== rpoA – DNA-directed RNA polymerase subunit alpha, Mycobacterium tuberculosis ==

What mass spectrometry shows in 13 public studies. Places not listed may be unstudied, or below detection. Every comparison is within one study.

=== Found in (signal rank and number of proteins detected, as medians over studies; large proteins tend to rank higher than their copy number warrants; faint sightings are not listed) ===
- cultured cells  #29 of 2000 (11 studies, middle half 20 to 75)

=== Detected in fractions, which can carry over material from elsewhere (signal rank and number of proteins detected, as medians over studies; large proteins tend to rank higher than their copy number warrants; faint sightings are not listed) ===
- cultured cells, culture medium  #88 of 760 (2 studies, 60 to 120)
- cultured cells, inner membrane domain  #170 of 570 (1 study)